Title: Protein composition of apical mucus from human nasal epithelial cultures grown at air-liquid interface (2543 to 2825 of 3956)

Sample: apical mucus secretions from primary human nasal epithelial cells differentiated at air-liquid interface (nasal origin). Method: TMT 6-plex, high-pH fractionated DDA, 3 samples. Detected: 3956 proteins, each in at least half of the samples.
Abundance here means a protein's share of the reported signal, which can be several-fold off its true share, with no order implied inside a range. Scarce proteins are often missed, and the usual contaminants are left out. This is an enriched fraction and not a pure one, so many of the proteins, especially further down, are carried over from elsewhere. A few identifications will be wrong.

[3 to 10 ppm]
Mth938 domain-containing protein (AAMDC); Glucosylceramide transporter ABCA12 (ABCA12); Histo-blood group ABO system transferase (ABO); Acetyl-CoA carboxylase 1 (ACACA); Acyl-coenzyme A thioesterase 11 (ACOT11); Acyl-coenzyme A thioesterase 13 (ACOT13); Lysophosphatidic acid phosphatase type 6 (ACP6); Malonate--CoA ligase ACSF3, mitochondrial (ACSF3); 2-aminoethanethiol dioxygenase (ADO); Proteasomal ubiquitin receptor ADRM1 (ADRM1); Adenylate kinase 8 (AK8); Succinate-semialdehyde dehydrogenase, mitochondrial (ALDH5A1); AMP deaminase 3 (AMPD3); Ankyrin-3 (ANK3); Apolipoprotein L1 (APOL1); DCC-interacting protein 13-beta (APPL2); Rho guanine nucleotide exchange factor 7 (ARHGEF7); ADP-ribosylation factor-like protein 1 (ARL1); ADP-ribosylation factor-like protein 3 (ARL3); Armadillo-like helical domain-containing protein 3 (ARMH3); Asparagine synthetase [glutamine-hydrolyzing] (ASNS); Copper transport protein ATOX1 (ATOX1); Probable phospholipid-transporting ATPase IIA (ATP9A); Ataxin-10 (ATXN10); Methylglutaconyl-CoA hydratase, mitochondrial (AUH); Lactosylceramide 1,3-N-acetyl-beta-D-glucosaminyltransferase (B3GNT5); Breast carcinoma-amplified sequence 1 (BCAS1).
Serine hydrolase BPHL (BPHL); Caspase-4 (CASP4); Coiled-coil and C2 domain-containing protein 1B (CC2D1B); Cell division cycle and apoptosis regulator protein 1 (CCAR1); Coiled-coil domain-containing protein 43 (CCDC43); Cyclin-Y-like protein 1 (CCNYL1); Cadherin-related family member 3 (CDHR3); Cell surface hyaluronidase CEMIP2 (CEMIP2); Liver carboxylesterase 1 (CES1); Calcium homeostasis endoplasmic reticulum protein (CHERP); Choline/ethanolamine kinase (CHKB); Charged multivesicular body protein 4a (CHMP4A); ATP-dependent Clp protease proteolytic subunit, mitochondrial (CLPP); Protein canopy homolog 3 (CNPY3); Contactin-3 (CNTN3); Collagen alpha-1(XXI) chain (COL21A1); COP9 signalosome complex subunit 7a (COPS7A); Copine-8 (CPNE8); Inactive carboxypeptidase-like protein X2 (CPXM2); Ciliary rootlet coiled-coil protein 2 (CROCC2); Cathepsin F (CTSF); Plasma membrane ascorbate-dependent reductase CYBRD1 (CYBRD1); Dolichyl-diphosphooligosaccharide--protein glycosyltransferase subunit DAD1 (DAD1); m7GpppX diphosphatase (DCPS); Dynactin subunit 6 (DCTN6); Nucleolar RNA helicase 2 (DDX21); DENN domain-containing protein 2D (DENND2D).
Delta(24)-sterol reductase (DHCR24); 7-dehydrocholesterol reductase (DHCR7); Short-chain dehydrogenase/reductase 3 (DHRS3); DnaJ homolog subfamily B member 2 (DNAJB2); DnaJ homolog subfamily B member 6 (DNAJB6); Protein DOP1B (DOP1B); Dipeptidase 2 (DPEP2); Dual oxidase 2 (DUOX2); Eukaryotic translation initiation factor 2A (EIF2A); Translation initiation factor eIF2B subunit alpha (EIF2B1); Engulfment and cell motility protein 3 (ELMO3); Emerin (EMD); Protein 4.1 (EPB41); Receptor tyrosine-protein kinase erbB-3 (ERBB3); Epithelial splicing regulatory protein 1 (ESRP1); Exostosin-2 (EXT2); Protein FAM234A (FAM234A); Protein FAM83H (FAM83H); Protein FAM98A (FAM98A); Protein FAM98B (FAM98B); F-box only protein 2 (FBXO2); FYVE, RhoGEF and PH domain-containing protein 4 (FGD4); FAD synthase (FLAD1); Protein farnesyltransferase/geranylgeranyltransferase type-1 subunit alpha (FNTA); Alpha-ketoglutarate-dependent dioxygenase FTO (FTO); FYVE and coiled-coil domain-containing protein 1 (FYCO1); Polypeptide N-acetylgalactosaminyltransferase 14 (GALNT14).
GTP cyclohydrolase 1 feedback regulatory protein (GCHFR); Glutathione hydrolase 6 (GGT6); Growth hormone-inducible transmembrane protein (GHITM); Glycolipid transfer protein (GLTP); Guanine nucleotide-binding protein-like 1 (GNL1); Glucosamine-6-phosphate deaminase 2 (GNPDA2); Golgin subfamily B member 1 (GOLGB1); Golgi phosphoprotein 3-like (GOLPH3L); Golgi-associated PDZ and coiled-coil motif-containing protein (GOPC); Glycerophosphocholine phosphodiesterase GPCPD1 (GPCPD1); Glycerol-3-phosphate dehydrogenase [NAD(+)], cytoplasmic (GPD1); Gephyrin (GPHN); COP9 signalosome complex subunit 1 (GPS1); GRIP1-associated protein 1 (GRIPAP1); GrpE protein homolog 1, mitochondrial (GRPEL1); Maleylacetoacetate isomerase (GSTZ1); Guanylate kinase (GUK1); Glycogen [starch] synthase, muscle (GYS1); Hydroxycarboxylic acid receptor 3 (HCAR3); Hematopoietic lineage cell-specific protein (HCLS1); Histone deacetylase 1 (HDAC1); Protein HEXIM1 (HEXIM1); HLA class II histocompatibility antigen, DP alpha 1 chain (HLA-DPA1); Non-histone chromosomal protein HMG-17 (HMGN2); Histamine N-methyltransferase (HNMT); Protein Hook homolog 2 (HOOK2); 15-hydroxyprostaglandin dehydrogenase [NAD(+)] (HPGD).
Hypoxanthine-guanine phosphoribosyltransferase (HPRT1); Heparan-sulfate 6-O-sulfotransferase 1 (HS6ST1); Hydroxysteroid dehydrogenase-like protein 2 (HSDL2); 17S U2 SnRNP complex component HTATSF1 (HTATSF1); Huntingtin (HTT); Isocitrate dehydrogenase [NAD] subunit beta, mitochondrial (IDH3B); Intraflagellar transport protein 122 homolog (IFT122); Intraflagellar transport protein 140 homolog (IFT140); Intraflagellar transport protein 172 homolog (IFT172); Inositol monophosphatase 2 (IMPA2); Phosphatidylinositol 3,4,5-trisphosphate 5-phosphatase 2 (INPPL1); Importin-11 (IPO11); Interferon regulatory factor 3 (IRF3); Intelectin-1 (ITLN1); Jupiter microtubule associated homolog 2 (JPT2); Kelch repeat and BTB domain-containing protein 2 (KBTBD2); 3-ketodihydrosphingosine reductase (KDSR); Kinesin-like protein KIF2A (KIF2A); Ragulator complex protein LAMTOR4 (LAMTOR4); Lethal(2) giant larvae protein homolog 1 (LLGL1); Protein LRATD2 (LRATD2); Latent-transforming growth factor beta-binding protein 3 (LTBP3); Lumican (LUM); Protein mab-21-like 4 (MAB21L4); Myelin basic protein (MBP); Meteorin-like protein (METRNL); Alpha-1,3-mannosyl-glycoprotein 4-beta-N-acetylglucosaminyltransferase B (MGAT4B).
Monoglyceride lipase (MGLL); E3 ubiquitin-protein ligase MGRN1 (MGRN1); Microsomal glutathione S-transferase 1 (MGST1); E3 ubiquitin-protein ligase MIB1 (MIB1); Migration and invasion enhancer 1 (MIEN1); MIT domain-containing protein 1 (MITD1); Macrophage metalloelastase (MMP12); Protein MON2 homolog (MON2); Helicase MOV-10 (MOV10); Metastasis-associated protein MTA1 (MTA1); Mitochondrial carrier homolog 2 (MTCH2); Myotubularin (MTM1); Phosphatidylinositol-3-phosphate phosphatase MTMR1 (MTMR1); N-acylethanolamine-hydrolyzing acid amidase (NAAA); Neurobeachin (NBEA); Cytoplasmic protein NCK2 (NCK2); NADH dehydrogenase [ubiquinone] 1 beta subcomplex subunit 10 (NDUFB10); NADH dehydrogenase [ubiquinone] 1 beta subcomplex subunit 3 (NDUFB3); NADH dehydrogenase [ubiquinone] iron-sulfur protein 2, mitochondrial (NDUFS2); NADH dehydrogenase [ubiquinone] iron-sulfur protein 7, mitochondrial (NDUFS7); 5'-nucleotidase (NT5E); Uridine diphosphate glucose pyrophosphatase NUDT14 (NUDT14); Bis(5'-nucleosyl)-tetraphosphatase [asymmetrical] (NUDT2); Diphosphoinositol polyphosphate phosphohydrolase 2 (NUDT4); Nuclear pore complex protein Nup155 (NUP155); Protein O-GlcNAcase (OGA); Oxysterol-binding protein-related protein 9 (OSBPL9).
Osteoclast-stimulating factor 1 (OSTF1); Ubiquitin thioesterase otulin (OTULIN); Succinyl-CoA:3-ketoacid coenzyme A transferase 1, mitochondrial (OXCT1); Prolyl 3-hydroxylase 1 (P3H1); Prolyl 4-hydroxylase subunit alpha-2 (P4HA2); Polyadenylate-binding protein-interacting protein 1 (PAIP1); 4'-phosphopantetheine phosphatase (PANK4); Papilin (PAPLN); Poly [ADP-ribose] polymerase 1 (PARP1); Protein mono-ADP-ribosyltransferase PARP14 (PARP14); PRKC apoptosis WT1 regulator protein (PAWR); Protocadherin alpha-7 (PCDHA7); Protocadherin gamma-A10 (PCDHGA10); Ethanolamine-phosphate cytidylyltransferase (PCYT2); Programmed cell death protein 5 (PDCD5); Platelet-derived growth factor C (PDGFC); Astrocytic phosphoprotein PEA-15 (PEA15); Prefoldin subunit 2 (PFDN2); Glycerol-3-phosphate phosphatase (PGP); Membrane-associated progesterone receptor component 1 (PGRMC1); Membrane-associated progesterone receptor component 2 (PGRMC2); PHD finger-like domain-containing protein 5A (PHF5A); Peptidyl-prolyl cis-trans isomerase NIMA-interacting 1 (PIN1); Phosphatidylinositol 5-phosphate 4-kinase type-2 beta (PIP4K2B); Phosphatidylinositol 4-phosphate 5-kinase type-1 alpha (PIP5K1A); Phosphatidylinositol 4-phosphate 5-kinase type-1 gamma (PIP5K1C); Pleckstrin homology domain-containing family A member 1 (PLEKHA1).
Plexin-A2 (PLXNA2); Protoporphyrinogen oxidase (PPOX); Protein phosphatase 1 regulatory subunit 16A (PPP1R16A); Serine/threonine-protein phosphatase 2A 56 kDa regulatory subunit delta isoform (PPP2R5D); Serine/threonine-protein phosphatase 2B catalytic subunit gamma isoform (PPP3CC); Serine/threonine-protein phosphatase 4 regulatory subunit 1 (PPP4R1); U4/U6 small nuclear ribonucleoprotein Prp4 (PRPF4); Pre-mRNA-processing factor 40 homolog A (PRPF40A); Proline-rich protein 15 (PRR15); Peroxiredoxin-like 2A (PRXL2A); N-acetyltaurine hydrolase (PTER); Protein-tyrosine kinase 2-beta (PTK2B); Pseudouridine-5'-phosphatase (PUDP); Queuosine 5'-phosphate N-glycosylase/hydrolase (QNG1); Geranylgeranyl transferase type-2 subunit beta (RABGGTB); mRNA export factor RAE1 (RAE1); Ras GTPase-activating protein 2 (RASA2); RNA-binding protein 14 (RBM14); RNA-binding protein 47 (RBM47); Transcription factor p65 (RELA); Protein RER1 (RER1); Regulator of microtubule dynamics protein 1 (RMDN1); Large ribosomal subunit protein eL38 (RPL38); Small ribosomal subunit protein eS26 (RPS26); Rhotekin (RTKN); Histone deacetylase complex subunit SAP18 (SAP18); SAP domain-containing ribonucleoprotein (SARNP).
Myotubularin-related protein 5 (SBF1); Secretory carrier-associated membrane protein 4 (SCAMP4); Selenocysteine lyase (SCLY); Secernin-2 (SCRN2); Stromal cell-derived factor 2 (SDF2); Epimerase family protein SDR39U1 (SDR39U1); Protein transport protein Sec24A (SEC24A); Protein sel-1 homolog 1 (SEL1L); Selenide, water dikinase 1 (SEPHS1); Small EDRK-rich factor 2 (SERF2); Serine incorporator 5 (SERINC5); SH3 domain-containing kinase-binding protein 1 (SH3KBP1); SH3 and multiple ankyrin repeat domains 2 (SHANK2); Excitatory amino acid transporter 3 (SLC1A1); Mitochondrial dicarboxylate carrier (SLC25A10); Solute carrier family 38 member 10 (SLC38A10); Sodium- and chloride-dependent transporter XTRP3 (SLC6A20); SAFB-like transcription modulator (SLTM); Small nuclear ribonucleoprotein Sm D3 (SNRPD3); Vinexin (SORBS3); Testican-1 (SPOCK1); Sushi repeat-containing protein SRPX (SRPX); CMP-N-acetylneuraminate-beta-galactosamide-alpha-2,3-sialyltransferase 1 (ST3GAL1); CMP-N-acetylneuraminate-beta-galactosamide-alpha-2,3-sialyltransferase 4 (ST3GAL4); Signal transducing adapter molecule 2 (STAM2); Double-stranded RNA-binding protein Staufen homolog 1 (STAU1); Serine/threonine-protein kinase 3 (STK3).
Sulfite oxidase, mitochondrial (SUOX); Supervillin (SVIL); Tapasin (TAPBP); TBC1 domain family member 15 (TBC1D15); Transcription elongation regulator 1 (TCERG1); Peroxynitrite isomerase THAP4 (THAP4); Cytotoxic granule associated RNA binding protein TIA1 (TIA1); Mitochondrial import inner membrane translocase subunit TIM44 (TIMM44); Thioredoxin-related transmembrane protein 1 (TMX1); Tumor necrosis factor ligand superfamily member 13 (TNFSF13); Non-receptor tyrosine-protein kinase TNK1 (TNK1); Mitochondrial import receptor subunit TOM40 homolog (TOMM40); tRNA methyltransferase 10 homolog C (TRMT10C); Tetraspanin-6 (TSPAN6); Translocator protein (TSPO); Thiosulfate:glutathione sulfurtransferase (TSTD1); Tetratricopeptide repeat protein 39C (TTC39C); Thioredoxin-interacting protein (TXNIP); Ubiquitin-like modifier-activating enzyme 5 (UBA5); Ubiquitin-associated protein 2-like (UBAP2L); Ubiquitin-conjugating enzyme E2 D1 (UBE2D1); Ubiquitin/ISG15-conjugating enzyme E2 L6 (UBE2L6); Ubiquitin-conjugating enzyme E2 R2 (UBE2R2); Ubiquitin-conjugating enzyme E2 Z (UBE2Z); Ubiquitin-protein ligase E3A (UBE3A); Ubiquitin-protein ligase E3C (UBE3C); Proto-oncogene vav (VAV1).
Guanine nucleotide exchange factor VAV2 (VAV2); Vacuolar protein sorting-associated protein 18 homolog (VPS18); Vacuolar protein sorting-associated protein 45 (VPS45); Vacuolar protein sorting-associated protein 53 homolog (VPS53); V-type immunoglobulin domain-containing suppressor of T-cell activation (VSIR); von Willebrand factor A domain-containing protein 2 (VWA2); WD repeat and FYVE domain-containing protein 1 (WDFY1); WD repeat domain phosphoinositide-interacting protein 1 (WIPI1); Serine/threonine-protein kinase WNK1 (WNK1); 5'-3' exoribonuclease 2 (XRN2); Xylosyltransferase 2 (XYLT2); Transcriptional coactivator YAP1 (YAP1); Palmitoyltransferase ZDHHC20 (ZDHHC20).